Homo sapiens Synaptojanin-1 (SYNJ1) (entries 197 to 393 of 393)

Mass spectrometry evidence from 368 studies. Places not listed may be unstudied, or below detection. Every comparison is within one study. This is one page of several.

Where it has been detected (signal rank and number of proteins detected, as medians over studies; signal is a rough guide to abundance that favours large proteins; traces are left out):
* RKO cells  rank 4700 of 7300 (3 studies, 3100 to 5000)
* blood outgrowth endothelial cells  rank 5100 of 8300 (1 study)
* HFFF2 cells  rank 4500 of 6700 (1 study)
* RC-K8 cells  rank 4900 of 7800 (1 study)
* GSC456 glioblastoma stem cells  rank 4700 of 7000 (1 study)
* NCI-H660 cells  rank 5500 of 9500 (1 study)
* foreskin fibroblasts  rank 4800 of 7200 (1 study)
* A549 cells (Homo sapiens with Influenza A virus)  rank 5200 of 8600 (1 study)
* HT-29 cells  rank 4900 of 7500 (3 studies, 4600 to 5800)
* WM239A cells  rank 4800 of 7200 (1 study)
* gastric cancer cell lines  rank 5000 of 7500 (1 study)
* HaCaT cells  rank 5300 of 8400 (3 studies, 3700 to 5500)
* BE(2)-C cells  rank 5000 of 7400 (1 study)
* T-REx-293 cells  rank 4800 of 7100 (2 studies, 3500 to 6200)
* ARPE-19 cells  rank 5300 of 8300 (1 study)
* colorectal tumor  rank 5800 of 10000 (1 study)
* HepG2 cells  rank 5300 of 8400 (4 studies, 4900 to 5900)
* HEK293 Flp-In cells  rank 5400 of 8400 (1 study)
* colon organoids  rank 5100 of 7500 (1 study)
* NCI-H2030 cells  rank 5300 of 7900 (1 study)
* PANC-1 cells  rank 5500 of 8200 (2 studies, 5200 to 5700)
* BLM cells  rank 5300 of 7700 (1 study)
* cultured cancer cells  rank 5500 of 8300 (1 study)
* SK-N-BE(2) cells  rank 5300 of 7600 (1 study)
* head and neck squamous cell carcinoma tumor  rank 5800 of 9200 (1 study)
* LPS141 cells  rank 5500 of 8200 (1 study)
* SK-MEL-147 cells  rank 5500 of 8000 (1 study)
* SK-MEL-2 cells  rank 5500 of 8000 (1 study)
* SNU-C5 cells (Homo sapiens with Escherichia coli)  rank 6000 of 9100 (1 study)
* PSN1 cells  rank 6200 of 8900 (1 study)

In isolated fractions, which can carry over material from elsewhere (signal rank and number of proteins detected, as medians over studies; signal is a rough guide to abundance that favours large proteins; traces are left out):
* substantia nigra, synaptosomes  rank 7 of 1100 (1 study)
* angular gyrus, sarkosyl-insoluble fraction  rank 160 of 7500 (1 study)
* hippocampus, extracellular vesicles  rank 55 of 870 (1 study)
* cerebral cortex, synaptoneurosomes  rank 140 of 5400 (1 study)
* substantia nigra pars compacta, neuromelanin granules  rank 71 of 1200 (1 study)
* angular gyrus, Sarkosyl-soluble fraction  rank 150 of 4000 (1 study)
* prefrontal cortex, extracellular vesicles  rank 70 of 820 (1 study)
* caudate nucleus, extracellular vesicles  rank 78 of 840 (1 study)
* white matter, extracellular vesicles  rank 170 of 3500 (1 study)
* brain, total lysate  rank 120 of 1100 (1 study)
* hippocampus, RIPA buffer extract  rank 300 of 4200 (1 study)
* hippocampus, lysis buffer extract  rank 320 of 4300 (1 study)
* Brodmann area 39 cortex, sarkosyl-insoluble fraction  rank 190 of 1200 (1 study)
* retina, extracellular vesicles  rank 240 of 1300 (1 study)
* spinal cord, synaptoneurosomes  rank 510 of 5500 (1 study)
* cerebral cortex, sarkosyl-insoluble fraction  rank 300 of 1800 (1 study)
* frontal cortex, high-speed pellet  rank 240 of 1100 (1 study)
* prefrontal cortex, large extracellular vesicles  rank 290 of 1100 (1 study)
* T47D cells, mitochondria  rank 490 of 2100 (1 study)
* retina, lysis buffer extract  rank 720 of 4400 (1 study)
* brain, extracellular vesicles  rank 550 of 2400 (2 studies, 300 to 800)
* frontal cortex, aggregate-depleted supernatant  rank 460 of 1500 (1 study)
* brain, sarkosyl-insoluble fraction  rank 580 of 2500 (1 study)
* MCF-12F cells, mitochondria  rank 540 of 2100 (1 study)
* cerebral cortex, microvessels  rank 940 of 6100 (1 study)
* MDA-MB-231 cells, mitochondria  rank 580 of 2100 (1 study)
* retina, RIPA buffer extract  rank 1100 of 4600 (1 study)
* fibroblasts, organelles  rank 1700 of 6700 (1 study)
* fibroblasts, organelles (Homo sapiens with Murine respirovirus)  rank 1800 of 6700 (1 study)
* fibroblasts, cytosol  rank 1800 of 6100 (1 study)

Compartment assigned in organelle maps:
* cytosol, including cytoskeleton  HCC827 cells, NCI-H322 cells, U251 cells

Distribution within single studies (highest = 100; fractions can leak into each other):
* central nervous system cancer cell lines 100, thyroid cancer cells 93, prostate cancer cell lines 70, skin cancer cell lines 69, down to esophagus cancer cell lines 41
* MDA-MB-468 cells 100, BT-549 cells 79, MDA-MB-453 cells 78, MDA-MB-231 cells 72, down to HCC1937 cells 50
* RKO cells 100, HT-29 cells 47, induced pluripotent stem cells 24
* foreskin fibroblasts 100, embryoid bodies 68, embryonic stem cells 40
* TALL-104 cells 100, CCRF-HSB-2 cells 75, P30-OHKUBO cells 75, LC4-1 cells 74, down to MN-60 cells 33
* COR-L24 cells 100, TT cells 59, SU.86.86 cells 14
* stromal vascular fraction 100, white adipose tissue 36
* HEK293T cells 100, RPE1 cells 78, U2OS cells 63, HCT116 cells 42
* MIA PaCa-2 cells 100, SW1990 cells 59, AsPC-1 cells 23, PANC-1 cells 17, down to HPAC cells 2

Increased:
* SARS-CoV-2 infection (24 h) vs mock, in human Calu-3 cells: 1.4x (n=3)
* day 70 vs day 0 of differentiation, in human cerebral organoids derived from stem cells: 2.1x (n=4)
* day 120 vs day 0 of differentiation, in human cerebral organoids derived from stem cells: 2.3x (n=4)
* cortical organoids (IDMA medium) vs undifferentiated iPSCs, in 10-week cortical organoids differentiated from human induced pluripotent stem cells vs human induced pluripotent stem cells (UCLiOO017-A-1 line): quantified only in IDMA organoid (n=3)
* cortical organoids (BrainPhys medium) vs undifferentiated iPSCs, in 10-week cortical organoids differentiated from human induced pluripotent stem cells vs human induced pluripotent stem cells (UCLiOO017-A-1 line): quantified only in BrainPhys organoid (n=3)
* covalent PIN1 inhibitor CL71 vs DMSO, in cultured human cells: 1.3x (n=2)
* 14 days of differentiation (PBS) vs undifferentiated, in human neural stem cells differentiated in culture for 14 days vs human neural stem cells in culture: 3.1x (n=3)
* 30 days of differentiation vs undifferentiated stem cells, in human neocortex-derived neuroepithelial stem cell cultures: 3.8x (n=3)
* 60 days of differentiation vs undifferentiated stem cells, in human neocortex-derived neuroepithelial stem cell cultures: 4x (n=3)
* 90 days of differentiation vs undifferentiated stem cells, in human neocortex-derived neuroepithelial stem cell cultures: 6.2x (n=3)
* 120 days of differentiation vs undifferentiated stem cells, in human neocortex-derived neuroepithelial stem cell cultures: 7x (n=2)
* embryoid body differentiation vs undifferentiated stem cells, in embryoid bodies differentiated from human HS980 embryonic stem cells vs human HS980 embryonic stem cells: 1.6x (n=3)
* polychromatophilic stage vs late basophilic stage, in FACS-sorted erythroid cells from in vitro differentiation of human CD34+ hematopoietic stem and progenitor cells: 1.5x (n=4)
* YRDC knockdown vs control knockdown, both in high threonine medium, in human GSC456 glioblastoma stem cells: 1.5x (n=4)
* COX6B1 knockout vs wild type, in human HEK293 cells: 1.6x (n=3)
* Ngn2-induced neurons (18 days) vs hiPSCs, in human hiPSC-derived Ngn2-induced neurons vs human hiPSCs: 31x (n=2)
* day 1 vs day 0 of neuronal differentiation, in H9 human embryonic stem cells differentiating into induced neurons by NGN2 induction: 1.6x (n=2)
* day 2 vs day 0 of neuronal differentiation, in H9 human embryonic stem cells differentiating into induced neurons by NGN2 induction: 2.2x (n=2)
* day 4 vs day 0 of neuronal differentiation, in H9 human embryonic stem cells differentiating into induced neurons by NGN2 induction: 2.7x (n=2)
* day 6 vs day 0 of neuronal differentiation, in H9 human embryonic stem cells differentiating into induced neurons by NGN2 induction: 4.3x (n=2); this study has 3 more such comparisons
* 9 days of differentiation vs undifferentiated iPSCs, in human iPSC-derived NGN2-induced glial-free excitatory neurons (igNeurons) differentiated from iPSCs: quantified only in Day 9 (n=3)
* day 40 neurons vs undifferentiated iPSCs, in human iPSC-derived NGN2-induced glial-free excitatory neurons (igNeurons) differentiated from iPSCs: quantified only in Day 40 (n=3)
* day 60 vs day 5 of maturation, wild type, in human iPSC-derived cardiomyocytes: 6x (n=3)
* day 17 of differentiation vs day 0, in human induced pluripotent stem cells differentiated into keratinocytes in culture: 1.8x (n=5)
* day 3 of neuronal differentiation vs undifferentiated iPSCs, in human KOLF2.1J iPSCs differentiated into neurons in culture: 6.9x (n=5)
* day 7 of neuronal differentiation vs undifferentiated iPSCs, in human KOLF2.1J iPSCs differentiated into neurons in culture: 20x (n=5)
* day 10 of neuronal differentiation vs undifferentiated iPSCs, in human KOLF2.1J iPSCs differentiated into neurons in culture: 34x (n=5)
* day 14 of neuronal differentiation vs undifferentiated iPSCs, in human KOLF2.1J iPSCs differentiated into neurons in culture: 40x (n=5); this study has 2 more such comparisons
* day 5 vs day 3 of doxycycline-induced NGN3 differentiation, in human NGN3-inducible iPSC-derived neurons (NGN3m line) differentiated in culture: quantified only in Day 5 (n=3)
* 10 nM R1881 vs ethanol vehicle, in human LNCaP cells grown in charcoal-stripped serum medium: 2.3x (n=3)
* day 15 of differentiation vs day 0, wild type, in human LUHMES cells differentiated towards neurons in culture: quantified only in WT day 15 (n=3)
* co-culture with neural progenitor cells vs spheroids alone, in human MCF-7 breast cancer cells FACS-sorted from 3D spheroids: 1.4x (n=4)
* differentiation time point 10 vs time point 1, in human iPSC-derived patterned motor neurons: 5.1x (n=2)
* PC3 prostate cancer cells vs benign RWPE-1 cells, both in MEM, in human PC3 prostate cancer cells vs human RWPE-1 benign prostate epithelial cells: 1.9x (n=3)
* day 3 vs day 0 of neuronal induction, 2D culture, in human ReNcell neural stem cells differentiated into neurons: 1.9x (n=2)
* day 8 vs day 0 of neuronal induction, 2D culture, in human ReNcell neural stem cells differentiated into neurons: 2.5x (n=2)
* day 18 vs day 0 of neuronal induction, 2D culture, in human ReNcell neural stem cells differentiated into neurons: 2.5x (n=2)
* day 3 vs day 0 of neuronal induction, 3D culture, in human ReNcell neural stem cells differentiated into neurons: 1.6x (n=2)
* day 8 vs day 0 of neuronal induction, 3D culture, in human ReNcell neural stem cells differentiated into neurons: 1.6x (n=2)
* miR-143 mimic vs scrambled control miRNA, in primary human retinal endothelial cells: 1.7x (n=4)
* retinoic acid then retinoic acid plus TPA in 10% FBS for 6 days vs undifferentiated, in human SH-SY5Y neuroblastoma cells: 1.9x (n=3)
* day 60 vs day 40, in intact dorsal forebrain-enriched telencephalic organoids grown from human H9 embryonic stem cells: 1.4x (n=3)
* 2% DMSO vs N2B27 medium without DMSO, in human naive pluripotent stem cells differentiated in 2D culture toward trophectoderm: 2.2x
* 1 nM R1881 for 28 h vs DMSO, in human VCaP prostate cancer cells after 2 days in hormone-deprived medium: 2x (n=3)

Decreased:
* BRAF inhibitor-resistant vs sensitive A375 cells, in human A375 melanoma cells: quantified only in Sensitive (n=3)
* Alzheimer's disease vs age-matched controls, in angular gyrus of human brain, sarkosyl-insoluble fraction: 1.8x (n=44)
* development group (neonates and infants) vs children and adults, in brain microvessels isolated from post-mortem human cortex: 2.1x (n=10)
* goblet cells vs stem cells, in goblet cells of human colon organoids grown in vitro vs stem cells of human colon organoids grown in vitro: 4.9x (n=3)
* MG132 vs DMSO in cysteine-free medium, in human HEK293T cells: 1.6x (n=4)
* DMAG-17 (3 days) vs untreated, in proliferative early-passage human IMR90 lung fibroblasts: 1.7x (n=3)
* iPSC 201B7 vs parental dermal fibroblasts, in human induced pluripotent stem cells 201B7 vs human dermal fibroblasts HDF1388 in culture: 5.1x (n=3)
* chronic BRAF-inhibitor resistant vs parental, both DMSO-treated, in human K029A melanoma cells: 1.8x (n=3)
* hepatocellular carcinoma tumor vs adjacent non-tumor tissue, in liver tissue from patients with hepatocellular carcinoma: 1.6x (n=124)
* 4 days vs 0 min of differentiation, in human pluripotent stem cells differentiating into cerebral organoids: 2.2x (n=4)
* etoposide-resistant WERI-ETOR vs parental WERI-RB1, in human WERI-RB1 retinoblastoma cells: 1.6x (n=5)

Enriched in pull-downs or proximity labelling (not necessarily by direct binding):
* RAF1 catalytic domain-TurboID vs GFP-TurboID, both in full medium, in streptavidin pull-downs of biotinylated proteins from human cells with doxycycline-inducible TurboID fusions: 2.2x (n=3)
* PLK1-3HA pull-down vs control pull-down, in anti-HA pull-downs from human cultured cells arrested in mitosis with nocodazole and treated with BI-2536: quantified only in PLK1-3HA (n=6)
* BirA*-FLAG-HDLBP induced (doxycycline) vs uninduced, both with biotin, in streptavidin pull-downs of biotinylated proteins from human HEK293 Flp-In T-REx cells carrying BirA*-FLAG-HDLBP: quantified only in HDLBP BioID (n=2)
* BirA*-LSD1 pull-down vs BirA*-NLS, in streptavidin pull-downs from human HEK293T cells transiently expressing BirA* fusion proteins: 2.3x (n=3)
* PSMA4-BirA* pull-down vs BirA* alone, in streptavidin pull-downs from human HEK293T (Flp-In T-REx 293) cells with tetracycline-induced expression of the biotin ligase BirA*, grown with biotin: 2.6x (n=4)
* PSMC2-BirA* pull-down vs BirA* alone, in streptavidin pull-downs from human HEK293T (Flp-In T-REx 293) cells with tetracycline-induced expression of the biotin ligase BirA*, grown with biotin: 5.2x (n=4)
* TRMT112-BirA* pull-down vs BirA* alone, in BioID streptavidin pull-downs from human HEK293T cells: 3.6x (n=5)
* BioID1-LRRK2 pull-down vs BioID1 tag alone, in BioID1 streptavidin pull-downs from human HEK293T cells: 7.9x (n=8)
* anti-AAK1 IP from wild-type vs AAK1 knockout cells, in anti-AAK1 immunoprecipitates from human hTERT RPE1 cells: 4.8x (n=4)
* BirA-KINDLIN3 vs wild type, both with biotin, in streptavidin pull-downs from human NB4 promyelocytic leukemia cells differentiated with ATRA for 7 days: quantified only in BirA-KINDLIN3 + biotin (n=3)
* surface-biotinylated capture vs control capture, hypoxia, in streptavidin pull-downs from patient-derived glioblastoma culture U3017MG: quantified only in Surface hypoxia (n=3)

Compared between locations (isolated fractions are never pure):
* late vs early endosomes, infected without amphotericin B, in Homo sapiens A549 cells: 2.4x higher (n=3)
* nucleus vs cytosol, resting cells, in Homo sapiens CD4+ T cells: 2.7x lower (n=3)
* membrane/organelle fraction vs cytosol, resting cells, in Homo sapiens CD4+ T cells: 2x lower (n=3)
* isolated cerebral vessels vs bulk cortical tissue, in cortical brain tissue of healthy adult humans: 11x lower (n=4)
* foreskin fibroblasts vs HS980 embryonic stem cells, in Homo sapiens: 2.4x higher (n=3)
* microsomes vs cell lysate, in human HEK293T cells expressing cleavable epitope-tagged REEP5: 1.4x lower (n=3)
* neurites vs somata, wild-type ZNF804A, in Homo sapiens iPSC-derived cortical neurons: 1.9x higher (n=5)
* hSYN1::dTomato+ neurons vs SOX2::EGFP+ progenitors at day 40, in Homo sapiens: 1.8x higher (n=3)
* RKO cells vs iPSCs, in Homo sapiens: 4.2x higher (n=3)

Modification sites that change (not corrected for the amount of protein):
* S1049 phosphorylation (O43426): additional 10% serum (10 min) vs untreated, in human SU-DHL-4 cells: 89x higher (n=4)
* S1053 phosphorylation (O43426): 10% serum (10 min) vs untreated, in human cardiac myocytes (HCM) in culture: 4.4x higher (n=4)
* S1053 phosphorylation (O43426): 10% serum (10 min) vs untreated, in human HaCaT cells: 24x higher (n=4)
* S1053 phosphorylation (O43426): DYRK1B-SFB overexpression (doxycycline, 36 h) vs DYRK1B control line, in human RPE1 epithelial cells: 1.6x lower (n=2)
* S1073 phosphorylation (O43426): 10% serum (10 min) vs untreated, in human DLD-1 cells: 23x higher (n=4)
* S1080 phosphorylation (O43426): 10% serum (10 min) vs untreated, in human DLD-1 cells: 51x higher (n=4)
* S1080 phosphorylation (O43426): 10% serum (10 min) vs untreated, in human MIA PaCa-2 cells: 16x higher (n=4)
* S1084 phosphorylation (O43426): 10% serum (10 min) vs untreated, in human DLD-1 cells: 9.3x lower (n=4)
* S1178 phosphorylation (O43426): DYRK1B-SFB overexpression (doxycycline, 36 h) vs DYRK1B control line, in human RPE1 epithelial cells: 1.8x higher (n=2)
* S1292 phosphorylation (O43426): 10% serum (10 min) vs untreated, in human HaCaT cells: 19x higher (n=4)
* S1295 phosphorylation (O43426): 10% serum (10 min) vs untreated, in human cardiac myocytes (HCM) in culture: 5.6x higher (n=4)
* S1318 phosphorylation (O43426): 10% serum (10 min) vs untreated, in human cardiac myocytes (HCM) in culture: 1.6x lower (n=4)
* S1345 phosphorylation (O43426): 10% serum (10 min) vs untreated, in human cardiac myocytes (HCM) in culture: 5.9x lower (n=4)
* S1345 phosphorylation (O43426): 10% serum (10 min) vs untreated, in human HaCaT cells: 16x lower (n=4)
* S1345 phosphorylation (O43426): Salmonella infection for 2 h vs 30 min, in human HCT116 cells: 1.7x lower (n=3)
* S1345 phosphorylation (O43426): 10% serum (10 min) vs untreated, in human ML-1 cells: 4.8x lower (n=4)
* S1345 phosphorylation (O43426): vvDD-IL2 vaccinia virus infection vs mock, in human PANC-1 pancreatic carcinoma cells: 1.3x higher (n=4)
* S1385 phosphorylation (O43426): DYRK1A(WT)-SFB overexpression vs parental, in human RPE-1 retinal pigment epithelial cells: 1.5x lower (n=4)
* S1385 phosphorylation (O43426): kinase-dead DYRK1A(K188R)-SFB vs wild-type DYRK1A-SFB overexpression, in human RPE-1 retinal pigment epithelial cells: 1.3x higher (n=4)
* S1392 phosphorylation (O43426): 10% serum (10 min) vs untreated, in human cardiac myocytes (HCM) in culture: 540x lower (n=4)
* S1392 phosphorylation (O43426): 10% serum (10 min) vs untreated, in human HaCaT cells: 1.7x lower (n=4)
* S1392 phosphorylation (O43426): Salmonella infection (30 min) vs uninfected, in human HCT116 cells: 1.7x lower (n=3)
* S1392 phosphorylation (O43426): DYRK1A(WT)-SFB overexpression vs parental, in human RPE-1 retinal pigment epithelial cells: 2x higher (n=4)
* S1392 phosphorylation (O43426): kinase-dead DYRK1A(K188R)-SFB vs wild-type DYRK1A-SFB overexpression, in human RPE-1 retinal pigment epithelial cells: 2.5x lower (n=4)
* S1421 phosphorylation (O43426): 10% serum (10 min) vs untreated, in human cardiac myocytes (HCM) in culture: 3.1x higher (n=4)
* S1421 phosphorylation (O43426): 10% serum (10 min) vs untreated, in human HaCaT cells: 4.8x higher (n=4)
* S1464 phosphorylation (O43426): 10% serum (10 min) vs untreated, in human cardiac myocytes (HCM) in culture: 2x lower (n=4)
* S1464 phosphorylation (O43426): 10% serum (10 min) vs untreated, in human DLD-1 cells: 3.9x lower (n=4)
* S1514 phosphorylation (O43426): 10% serum (10 min) vs untreated, in human DLD-1 cells: 10x lower (n=4)
* S1551 phosphorylation (O43426): 10% serum (10 min) vs untreated, in human BT-474 cells: 13x lower (n=4)
* S1565 phosphorylation (O43426): 30 min anti-IgM stimulation vs unstimulated, both with DMSO solvent, in human BL-2 Burkitt lymphoma cells: 1.9x higher (n=2)
* S1565 phosphorylation (O43426): Salmonella infection (2 h) vs uninfected, in human HCT116 cells: 1.7x higher (n=3)
* S1565 phosphorylation (O43426): activation for 6 h vs unstimulated, in human Jurkat T cells: 1.8x lower (n=3)
* S1565 phosphorylation (O43426): DYRK1A(WT)-SFB overexpression vs parental, in human RPE-1 retinal pigment epithelial cells: 1.7x higher (n=4)
* S1565 phosphorylation (O43426): kinase-dead DYRK1A(K188R)-SFB vs wild-type DYRK1A-SFB overexpression, in human RPE-1 retinal pigment epithelial cells: 1.6x lower (n=4)
* S1565 phosphorylation (O43426): SCF (30 min) vs untreated, in human skin-derived mast cells cultured from skin: 1.9x higher (n=3)
* S1565 phosphorylation (O43426): SCF (30 min) vs untreated, in human skin-derived mast cells cultured from foreskin tissue: 1.9x higher (n=3)
* S830 phosphorylation (O43426): copanlisib (24 h) vs vehicle control (24 h), in human pancreatic ductal adenocarcinoma cells: 1.7x lower (n=3)
* S830 phosphorylation (O43426): copanlisib plus subasumstat (24 h) vs vehicle control (24 h), in human pancreatic ductal adenocarcinoma cells: 1.9x lower (n=3)
* S830 phosphorylation (O43426): USP7 inhibitor (2 h) vs untreated, in human retinal pigment epithelial cells: 1.5x lower (n=3)
* S830 phosphorylation (O43426): okadaic acid vs untreated, in human retinal pigment epithelial cells: 1.8x higher (n=3)
* T1048 phosphorylation (O43426): 10% serum (10 min) vs untreated, in human cardiac myocytes (HCM) in culture: 8x higher (n=4)
* T1092 phosphorylation (O43426): 10% serum (10 min) vs untreated, in human cardiac myocytes (HCM) in culture: 1.8x higher (n=4)
* T1220 phosphorylation (O43426): 30 min anti-IgM stimulation vs unstimulated, both with DMSO solvent, in human BL-2 Burkitt lymphoma cells: 1.5x lower (n=2)
* T1220 phosphorylation (O43426): 2 µM rosiglitazone vs solvent control, in differentiated human SGBS adipocytes at day 12: 1.9x higher (n=4)
* T1220 phosphorylation (O43426): differentiated adipocytes (solvent) vs preadipocytes, in differentiated human SGBS adipocytes at day 12 vs human SGBS preadipocytes: 2.9x lower (n=4)
* T1220 phosphorylation (O43426): SCF (8 min) vs untreated, in human skin-derived mast cells cultured from skin: 2.3x lower (n=3)
* T1220 phosphorylation (O43426): SCF (30 min) vs untreated, in human skin-derived mast cells cultured from skin: 2.3x lower (n=3)
* T1220 phosphorylation (O43426): SCF (8 min) vs untreated, in human skin-derived mast cells cultured from foreskin tissue: 2.3x lower (n=3)
* T1220 phosphorylation (O43426): SCF (30 min) vs untreated, in human skin-derived mast cells cultured from foreskin tissue: 2.3x lower (n=3)
* T1220 phosphorylation (O43426): 8 days vs 0 min of differentiation, in human pluripotent stem cells differentiating into cerebral organoids: 1.5x higher (n=4)
* T1550 phosphorylation (O43426): 10% serum (10 min) vs untreated, in human cardiac myocytes (HCM) in culture: 29x higher (n=4)